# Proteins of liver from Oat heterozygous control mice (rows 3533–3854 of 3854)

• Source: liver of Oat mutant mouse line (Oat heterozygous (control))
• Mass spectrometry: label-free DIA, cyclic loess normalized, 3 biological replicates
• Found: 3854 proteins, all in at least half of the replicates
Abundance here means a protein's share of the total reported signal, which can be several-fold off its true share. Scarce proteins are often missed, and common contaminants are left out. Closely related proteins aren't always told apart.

Plasma membrane calcium-transporting ATPase 4 (Atp2b4): 1.1 ppm; Interferon-activable protein 204 (Ifi204): 1.1 ppm; Ras-related protein Rab-27B (Rab27b): 1.1 ppm; Zinc-regulated GTPase metalloprotein activator 1 (Zng1): 1.1 ppm; Laminin subunit beta-1 (Lamb1): 1.1 ppm; DnaJ homolog subfamily A member 4 (Dnaja4): 1.1 ppm; Core histone macro-H2A.2 (Macroh2a2): 1.1 ppm; Protein DOP1B (Dop1b): 1.1 ppm; Hepatoma-derived growth factor-related protein 2 (Hdgfl2): 1.1 ppm; Proteasome subunit beta type-9 (Psmb9): 1.1 ppm; Histone H2A type 2-B (H2ac21): 1.1 ppm; Ephexin-1 (Ngef): 1.1 ppm; Thioredoxin-related transmembrane protein 4 (Tmx4): 1.1 ppm; Protein mono-ADP-ribosyltransferase PARP12 (Parp12): 1.1 ppm.
Vasodilator-stimulated phosphoprotein (Vasp): 1.1 ppm; Epsin-1 (Epn1): 1.1 ppm; Retinoic acid receptor RXR-alpha (Rxra): 1.1 ppm; Putative phospholipase B-like 2 (Plbd2): 1.1 ppm; Prolyl-tRNA synthetase associated domain-containing protein 1 (Prorsd1): 1.1 ppm; Complexin-2 (Cplx2): 1.1 ppm; Thyroid hormone receptor interactor 11 (Trip11): 1.1 ppm; BBSome complex member BBS5 (Bbs5): 1.1 ppm; Titin (Ttn): 1.1 ppm; RNA helicase (Ddx23): 1.1 ppm; Regulator of nonsense transcripts 2 (Upf2): 1.1 ppm; Ras-related protein Rap-2a (Rap2a): 1.1 ppm; G protein-regulated inducer of neurite outgrowth 1 (Gprin1): 1.1 ppm; Ras and Rab interactor 3 (Rin3): 1.1 ppm.
Complexin-4 (Cplx4): 1.1 ppm; Ectonucleotide pyrophosphatase/phosphodiesterase family member 7 (Enpp7): 1 ppm; Scaffold attachment factor B2 (Safb2): 1 ppm; Vesicle-associated membrane protein 8 (Vamp8): 1 ppm; EARP and GARP complex-interacting protein 1 (Eipr1): 1 ppm; ATP-dependent translocase ABCB1 (Abcb1b): 1 ppm; Vacuolar-sorting protein SNF8 (Snf8): 1 ppm; DNA mismatch repair protein Msh6 (Msh6): 1 ppm; DNA (cytosine-5)-methyltransferase 1 (Dnmt1): 1 ppm; Calcium-binding and coiled-coil domain-containing protein 1 (Calcoco1): 1 ppm; Inner nuclear membrane protein Man1 (Lemd3): 1 ppm; H-2 class I histocompatibility antigen, TLA(B) alpha chain (H2-T3): 1 ppm; CUGBP Elav-like family member 2 (Celf2): 1 ppm; Beta-parvin (Parvb): 1 ppm.
P2X purinoceptor 4 (P2rx4): 1 ppm; Exosome complex component CSL4 (Exosc1): 0.99 ppm; Sorting nexin-17 (Snx17): 0.98 ppm; Ras-related protein Rap-2b (Rap2b): 0.98 ppm; LEM domain-containing protein 2 (Lemd2): 0.98 ppm; Poly(rC)-binding protein 3 (Pcbp3): 0.97 ppm; E3 ubiquitin-protein ligase RNF123 (Rnf123): 0.97 ppm; Phytanoyl-CoA hydroxylase-interacting protein-like (Phyhipl): 0.96 ppm; H-2 class II histocompatibility antigen, A-K alpha chain (H2-Aa): 0.96 ppm; Fragile X messenger ribonucleoprotein 1 (Fmr1): 0.95 ppm; Pro-interleukin-16 (Il16): 0.95 ppm; G protein-regulated inducer of neurite outgrowth 3 (Gprin3): 0.94 ppm; Bridge-like lipid transfer protein family member 3B (Bltp3b): 0.94 ppm; Cullin-associated NEDD8-dissociated protein 2 (Cand2): 0.94 ppm.
Polyadenylate-binding protein (Pabpc6): 0.93 ppm; Alpha-(1,6)-fucosyltransferase (Fut8): 0.93 ppm; Protein FRG1 (Frg1): 0.93 ppm; c-Myc-binding protein (Mycbp): 0.93 ppm; Tetraspanin-8 (Tspan8): 0.93 ppm; Vesicle-associated membrane protein 1 (Vamp1): 0.92 ppm; Crooked neck-like protein 1 (Crnkl1): 0.92 ppm; EMILIN-1 (Emilin1): 0.91 ppm; Immunoglobulin kappa chain variable 8-27 (Igkv8-27): 0.91 ppm; Coiled-coil domain-containing protein 93 (Ccdc93): 0.91 ppm; Constitutive coactivator of PPAR-gamma-like protein 2 (Fam120c): 0.9 ppm; Exocyst complex component 3-like protein 4 (Exoc3l4): 0.9 ppm; Cyclin-dependent kinase 2 (Cdk2): 0.89 ppm; Iron-sulfur cluster co-chaperone protein HscB (Hscb): 0.89 ppm.
Glutamine--fructose-6-phosphate aminotransferase [isomerizing] 2 (Gfpt2): 0.88 ppm; Cytoskeleton-associated protein 5 (Ckap5): 0.88 ppm; Proto-oncogene tyrosine-protein kinase Src (Src): 0.87 ppm; Chromatin target of PRMT1 protein (Chtop): 0.86 ppm; CCR4-NOT transcription complex subunit 9 (Cnot9): 0.86 ppm; Plakophilin-4 (Pkp4): 0.86 ppm; Protein C-mannosyl-transferase DPY19L1 (Dpy19l1): 0.85 ppm; Solute carrier family 2, facilitated glucose transporter member 3 (Slc2a3): 0.85 ppm; Phosphatidylinositol 5-phosphate 4-kinase type-2 gamma (Pip4k2c): 0.85 ppm; Serine/threonine-protein phosphatase 2B catalytic subunit beta isoform (Ppp3cb): 0.84 ppm; mRNA (2'-O-methyladenosine-N(6)-)-methyltransferase (Pcif1): 0.84 ppm; Glutathione hydrolase 1 proenzyme (Ggt1): 0.84 ppm; Calcium-transporting ATPase (Atp2b3): 0.83 ppm; E3 ubiquitin-protein ligase ZNF598 (Znf598): 0.83 ppm.
Proteasome inhibitor PI31 subunit (Psmf1): 0.83 ppm; Spliceosome-associated protein CWC27 homolog (Cwc27): 0.83 ppm; FRY-like transcription coactivator (Fryl): 0.82 ppm; Protein PTHB1 (Bbs9): 0.82 ppm; CLIP-associating protein 1 (Clasp1): 0.8 ppm; Ubiquilin-4 (Ubqln4): 0.8 ppm; Huntingtin (Htt): 0.78 ppm; Protein-cysteine N-palmitoyltransferase HHAT-like protein (Hhatl): 0.75 ppm; RING finger protein 214 (Rnf214): 0.75 ppm; Disabled homolog 1 (Dab1): 0.75 ppm; APC membrane recruitment protein 2 (Amer2): 0.74 ppm; Signal transducer and activator of transcription 5A (Stat5a): 0.74 ppm; Heat shock 70 kDa protein 14 (Hspa14): 0.74 ppm; AF4/FMR2 family member 4 (Aff4): 0.74 ppm.
Liprin-alpha-2 (Ppfia2): 0.73 ppm; Carbonyl reductase [NADPH] 2 (Cbr2): 0.73 ppm; Adenylyltransferase and sulfurtransferase MOCS3 (Mocs3): 0.73 ppm; Small glutamine-rich tetratricopeptide repeat-containing protein beta (Sgtb): 0.73 ppm; Integrin beta-4 (Itgb4): 0.73 ppm; Asparagine synthetase [glutamine-hydrolyzing] (Asns): 0.72 ppm; Neurobeachin-like protein 2 (Nbeal2): 0.71 ppm; Coiled-coil domain-containing protein 124 (Ccdc124): 0.7 ppm; Alpha-1-antitrypsin 1-1 (Serpina1a): 0.69 ppm; Small ubiquitin-related modifier 1 (Sumo1): 0.69 ppm; E3 ubiquitin-protein ligase TRIM56 (Trim56): 0.69 ppm; DNA repair endonuclease XPF (Ercc4): 0.68 ppm; Transcription elongation factor SPT6 (Supt6h): 0.68 ppm; Nesprin-2 (Syne2): 0.68 ppm.
Myosin phosphatase Rho-interacting protein (Mprip): 0.68 ppm; tRNA (guanine(37)-N(1))-methyltransferase (Trmt5): 0.67 ppm; Carboxypeptidase A1 (Cpa1): 0.67 ppm; NADH-ubiquinone oxidoreductase chain 2 (mt-Nd2): 0.67 ppm; Phospholipase B1, membrane-associated (Plb1): 0.67 ppm; Pantothenate kinase 2, mitochondrial (Pank2): 0.67 ppm; Serine protease inhibitor A3M (Serpina3m): 0.66 ppm; Calpastatin (Cast): 0.65 ppm; Sarcoplasmic/endoplasmic reticulum calcium ATPase 3 (Atp2a3): 0.64 ppm; Cingulin-like protein 1 (Cgnl1): 0.64 ppm; Protein lin-7 homolog A (Lin7a): 0.63 ppm; X-ray repair cross-complementing protein 6 (Xrcc6): 0.63 ppm; IQ motif and SEC7 domain-containing protein 1 (Iqsec1): 0.62 ppm; Phosphoglycerate mutase 2 (Pgam2): 0.62 ppm.
Myocilin (Myoc): 0.62 ppm; Apoptotic protease-activating factor 1 (Apaf1): 0.62 ppm; Retinol dehydrogenase 19 (Rdh19): 0.62 ppm; Ferritin light chain 2 (Ftl2): 0.62 ppm; CTP synthase 1 (Ctps1): 0.61 ppm; Histone deacetylase 2 (Hdac2): 0.61 ppm; Acylphosphatase-2 (Acyp2): 0.6 ppm; Microtubule-associated protein 1 light chain 3 beta (Map1lc3b): 0.6 ppm; Vacuolar protein sorting-associated protein 37C (Vps37c): 0.58 ppm; Golgi phosphoprotein 3-like (Golph3l): 0.57 ppm; Large ribosomal subunit protein uL3-like (Rpl3l): 0.57 ppm; Inositol hexakisphosphate and diphosphoinositol-pentakisphosphate kinase 1 (Ppip5k1): 0.57 ppm; WASH complex subunit 5 (Washc5): 0.57 ppm; Protein zyg-11 homolog B (Zyg11b): 0.56 ppm.
Prostaglandin G/H synthase 1 (Ptgs1): 0.56 ppm; Synaptophysin-like protein 2 (Sypl2): 0.56 ppm; RIKEN cDNA 2310061I04 gene (2310061I04Rik): 0.55 ppm; Dual specificity mitogen-activated protein kinase kinase 4 (Map2k4): 0.55 ppm; Heat shock 70 kDa protein 12B (Hspa12b): 0.55 ppm; Beta-adducin (Add2): 0.55 ppm; Retinal guanylyl cyclase 2 (Gucy2f): 0.55 ppm; Polypeptide N-acetylgalactosaminyltransferase 1 (Galnt1): 0.54 ppm; Xaa-Pro aminopeptidase 2 (Xpnpep2): 0.54 ppm; FAST kinase domain-containing protein 4 (Tbrg4): 0.53 ppm; GRB10-interacting GYF protein 2 (Gigyf2): 0.53 ppm; Protein Shroom2 (Shroom2): 0.53 ppm; Tensin-3 (Tns3): 0.53 ppm; Monocarboxylate transporter 3 (Slc16a8): 0.52 ppm.
eIF5-mimic protein 1 (Bzw2): 0.52 ppm; Ryanodine receptor 1 (Ryr1): 0.52 ppm; SWI/SNF complex subunit SMARCC1 (Smarcc1): 0.51 ppm; YTH domain-containing family protein 1 (Ythdf1): 0.51 ppm; Probable ATP-dependent RNA helicase DDX47 (Ddx47): 0.51 ppm; Kinesin-like protein KIF1A (Kif1a): 0.5 ppm; Peroxisomal acyl-coenzyme A oxidase 3 (Acox3): 0.5 ppm; F-box only protein 2 (Fbxo2): 0.49 ppm; Lysine-specific demethylase 6A (Kdm6a): 0.49 ppm; RIKEN cDNA 0610012G03 gene (0610012G03Rik): 0.49 ppm; Ribosomal protein S6 kinase alpha-3 (Rps6ka3): 0.48 ppm; Lysine-specific demethylase 3B (Kdm3b): 0.47 ppm; Adhesion G protein-coupled receptor E5 (Adgre5): 0.47 ppm; Terminal uridylyltransferase 7 (Tut7): 0.47 ppm.
Metastasis-associated protein MTA3 (Mta3): 0.47 ppm; Vacuolar protein sorting-associated protein 33B (Vps33b): 0.47 ppm; Neurofilament medium polypeptide (Nefm): 0.45 ppm; Liprin-beta-1 (Ppfibp1): 0.45 ppm; Cyclin-G-associated kinase (Gak): 0.45 ppm; Ubiquitin carboxyl-terminal hydrolase MINDY-2 (Mindy2): 0.44 ppm; WASH complex subunit 1 (Washc1): 0.44 ppm; Myotubularin-related protein 5 (Sbf1): 0.44 ppm; Transcription elongation factor A protein-like 5 (Tceal5): 0.43 ppm; Band 4.1-like protein 1 (Epb41l1): 0.43 ppm; Mothers against decapentaplegic homolog 2 (Smad2): 0.43 ppm; Bridging integrator 2 (Bin2): 0.43 ppm; Myosin-8 (Myh8): 0.43 ppm; Solute carrier family 5 member 4B (Slc5a4b): 0.42 ppm.
ATP synthase mitochondrial F1 complex assembly factor 2 (Atpaf2): 0.42 ppm; Potassium-transporting ATPase alpha chain 2 (Atp12a): 0.42 ppm; Dedicator of cytokinesis protein 1 (Dock1): 0.42 ppm; CD2-associated protein (Cd2ap): 0.42 ppm; Tudor-interacting repair regulator protein (Nudt16l1): 0.42 ppm; RNA-binding protein 10 (Rbm10): 0.42 ppm; Polyadenylate-binding protein 1-like (Pabpc1l): 0.41 ppm; Pogo transposable element with ZNF domain (Pogz): 0.41 ppm; Serine (or cysteine) peptidase inhibitor, clade A, member 3I (Serpina3i): 0.41 ppm; Zinc transporter SLC39A7 (Slc39a7): 0.4 ppm; Mitogen-activated protein kinase 13 (Mapk13): 0.4 ppm; Metal transporter CNNM4 (Cnnm4): 0.4 ppm; Growth arrest-specific protein 2 (Gas2): 0.39 ppm; Triple functional domain protein (Trio): 0.39 ppm.
Large ribosomal subunit protein mL39 (Mrpl39): 0.39 ppm; Trimeric intracellular cation channel type B (Tmem38b): 0.39 ppm; Mitochondrial 10-formyltetrahydrofolate dehydrogenase (Aldh1l2): 0.39 ppm; Cleavage and polyadenylation specificity factor subunit 1 (Cpsf1): 0.39 ppm; Glycogen [starch] synthase, muscle (Gys1): 0.39 ppm; ATP-dependent RNA helicase DDX51 (Ddx51): 0.38 ppm; E3 ubiquitin-protein ligase Itchy (Itch): 0.37 ppm; LIM domain-binding protein 3 (Ldb3): 0.37 ppm; SH3 domain-binding glutamic acid-rich protein (Sh3bgr): 0.37 ppm; Immunoglobulin kappa variable 4-57 (Igkv4-57): 0.36 ppm; tRNA-dihydrouridine(47) synthase [NAD(P)(+)]-like (Dus3l): 0.36 ppm; Z-DNA-binding protein 1 (Zbp1): 0.36 ppm; DNA primase large subunit (Prim2): 0.36 ppm; Sulfate transporter (Slc26a2): 0.36 ppm.
SR-related CTD-associated factor 11 (Scaf11): 0.36 ppm; IQ motif-containing GTPase-activating protein 3 (Iqgap3): 0.35 ppm; Protein bassoon (Bsn): 0.35 ppm; Myosin-binding protein C, fast-type (Mybpc2): 0.35 ppm; Epsin-2 (Epn2): 0.35 ppm; Ribosomal RNA processing protein 1 homolog A (Rrp1): 0.35 ppm; Cytochrome P450 (Cyp2d12): 0.35 ppm; Guanine nucleotide-binding protein subunit beta-4 (Gnb4): 0.35 ppm; Cystatin domain-containing 6 (Cstdc6): 0.34 ppm; Spliceosome associated factor 3, U4/U6 recycling protein (Sart3): 0.34 ppm; WW domain-binding protein 11 (Wbp11): 0.34 ppm; Phosphatidylinositol-3-phosphate phosphatase MTMR1 (Mtmr1): 0.34 ppm; Centrosomal protein of 170 kDa protein B (Cep170b): 0.33 ppm; Nuclear factor 1 A-type (Nfia): 0.33 ppm.
Nucleolar protein 16 (Nop16): 0.33 ppm; Microtubule-associated protein 1 light chain 3 alpha (Map1lc3a): 0.33 ppm; Vacuolar protein sorting-associated protein 33A (Vps33a): 0.32 ppm; Calcium/calmodulin-dependent protein kinase type 1D (Camk1d): 0.32 ppm; BCAS3 microtubule associated cell migration factor (Bcas3): 0.32 ppm; Band 4.1-like protein 5 (Epb41l5): 0.31 ppm; Prominin-1 (Prom1): 0.31 ppm; TAF15 RNA polymerase II, TATA box binding protein (TBP)-associated factor (Taf15): 0.31 ppm; Hamartin (Tsc1): 0.3 ppm; RING-type E3 ubiquitin-protein ligase PPIL2 (Ppil2): 0.3 ppm; Tudor domain-containing protein 3 (Tdrd3): 0.3 ppm; RNA-binding protein FUS (Fus): 0.29 ppm; Atlastin-1 (Atl1): 0.29 ppm; ADP-ribosylation factor-binding protein GGA1 (Gga1): 0.29 ppm.
Enhancer of mRNA-decapping protein 4 (Edc4): 0.28 ppm; Arf-GAP with Rho-GAP domain, ANK repeat and PH domain-containing protein 1 (Arap1): 0.28 ppm; Swi5-dependent recombination DNA repair protein 1 homolog (Sfr1): 0.28 ppm; Unconventional myosin-Vb (Myo5b): 0.26 ppm; Importin-11 (Ipo11): 0.26 ppm; HEAT repeat-containing protein 5A (Heatr5a): 0.26 ppm; Chymotrypsin-like elastase family member 3B (Cela3b): 0.25 ppm; ATP-dependent RNA helicase DHX8 (Dhx8): 0.25 ppm; Myosin-7B (Myh7b): 0.25 ppm; Unconventional myosin-VIIa (Myo7a): 0.24 ppm; WD repeat-containing protein 18 (Wdr18): 0.24 ppm; Transducin beta-like protein 3 (Tbl3): 0.23 ppm; Aldose reductase-related protein 2 (Akr1b8): 0.23 ppm; Microfibrillar-associated protein 1A (Mfap1a): 0.22 ppm.
Casein kinase I isoform delta (Csnk1d): 0.22 ppm; Protein SEC13 homolog (Sec13): 0.22 ppm; General transcription factor 3C polypeptide 1 (Gtf3c1): 0.22 ppm; Exocyst complex component 7 (Exoc7): 0.21 ppm; Neuronal-specific septin-3 (Septin3): 0.21 ppm; Serine/threonine-protein kinase B-raf (Braf): 0.21 ppm; Alpha-actinin-3 (Actn3): 0.21 ppm; Laminin subunit beta-2 (Lamb2): 0.2 ppm; Lactadherin (Mfge8): 0.2 ppm; Dystrobrevin alpha (Dtna): 0.2 ppm; Coronin-2A (Coro2a): 0.2 ppm; CCR4-NOT transcription complex subunit 7 (Cnot7): 0.2 ppm; [Pyruvate dehydrogenase [acetyl-transferring]]-phosphatase 1, mitochondrial (Pdp1): 0.2 ppm; Golgin subfamily A member 4 (Golga4): 0.17 ppm.
Phospholipid phosphatase 2 (Plpp2): 0.17 ppm; Retinaldehyde dehydrogenase 3 (Aldh1a3): 0.17 ppm; Sodium- and chloride-dependent GABA transporter 1 (Slc6a1): 0.17 ppm; Photoreceptor-specific nuclear receptor (Nr2e3): 0.17 ppm; Phosphofurin acidic cluster sorting protein 1 (Pacs1): 0.17 ppm; Small ribosomal subunit protein mS35 (Mrps35): 0.16 ppm; GTPase HRas (Hras): 0.15 ppm; Biorientation of chromosomes in cell division protein 1-like 1 (Bod1l): 0.15 ppm; Gamma-crystallin B (Crygb): 0.15 ppm; Predicted gene, 49403 (Gm49403): 0.15 ppm; Calmodulin-regulated spectrin-associated protein 2 (Camsap2): 0.15 ppm; Microtubule-associated serine/threonine-protein kinase 1 (Mast1): 0.14 ppm; U2 small nuclear ribonucleoprotein B'' (Snrpb2): 0.13 ppm; RUN and FYVE domain-containing protein 1 (Rufy1): 0.13 ppm.
Predicted pseudogene 10320 (Gm10320): 0.13 ppm; Eukaryotic translation initiation factor 4E type 2 (Eif4e2): 0.13 ppm; Choline/ethanolamine kinase (Chkb): 0.13 ppm; BolA-like protein 1 (Bola1): 0.13 ppm; Ankyrin repeat and KH domain-containing 1 (Ankhd1): 0.13 ppm; Ankyrin repeat domain-containing protein 17 (Ankrd17): 0.13 ppm; Maltase-glucoamylase 2, pseudogene (Mgam2-ps): 0.13 ppm; Epsin-3 (Epn3): 0.13 ppm; Collagen alpha-1(I) chain (Col1a1): 0.12 ppm; Phosphatidate cytidylyltransferase 1 (Cds1): 0.12 ppm; Cyclin-dependent kinase 14 (Cdk14): 0.12 ppm; Cyclin-dependent kinase 16 (Cdk16): 0.12 ppm; Trafficking protein particle complex subunit 4 (Trappc4): 0.12 ppm; Serine palmitoyltransferase 2 (Sptlc2): 0.11 ppm.
Phosphoribosyl pyrophosphate synthase-associated protein 2 (Prpsap2): 0.11 ppm; NADP-dependent malic enzyme, mitochondrial (Me3): 0.11 ppm; Conserved oligomeric Golgi complex subunit 7 (Cog7): 0.11 ppm; Sodium/hydrogen exchanger 3 (Slc9a3): 0.11 ppm; Nucleobindin-2 (Nucb2): 0.11 ppm; Cleavage and polyadenylation specificity factor subunit 3 (Cpsf3): 0.11 ppm; Ribosome production factor 2 homolog (Rpf2): 0.11 ppm; Plexin-C1 (Plxnc1): 0.1 ppm; Calcium uptake protein 2, mitochondrial (Micu2): 0.094 ppm; Activity-dependent neuroprotector homeobox protein (Adnp): 0.09 ppm; Protein transport protein Sec61 subunit beta (Sec61b): 0.09 ppm; Integrator complex subunit 1 (Ints1): 0.085 ppm; Protein argonaute-1 (Ago1): 0.084 ppm; Reticulocalbin-3 (Rcn3): 0.084 ppm.
Cone cGMP-specific 3',5'-cyclic phosphodiesterase subunit alpha' (Pde6c): 0.065 ppm; Phosphatidylinositol 4,5-bisphosphate 3-kinase catalytic subunit alpha isoform (Pik3ca): 0.059 ppm; Caskin-1 (Caskin1): 0.059 ppm; Trafficking protein particle complex subunit 11 (Trappc11): 0.054 ppm; Protein piccolo (Pclo): 0.052 ppm; Transmembrane protein 237 (Tmem237): 0.051 ppm; 1-phosphatidylinositol 4,5-bisphosphate phosphodiesterase beta-1 (Plcb1): 0.046 ppm; Metastasis-associated protein MTA1 (Mta1): 0.038 ppm; Protein scribble homolog (Scrib): 0.036 ppm; Calcium/calmodulin-dependent protein kinase type II subunit alpha (Camk2a): 0.03 ppm; Cell cycle exit and neuronal differentiation protein 1 (Cend1): 0.02 ppm; Neurexin-3 (Nrxn3): 0.015 ppm; Phospholipid transfer protein C2CD2L (C2cd2l): 0.014 ppm; Catenin delta-2 (Ctnnd2): 0.0094 ppm.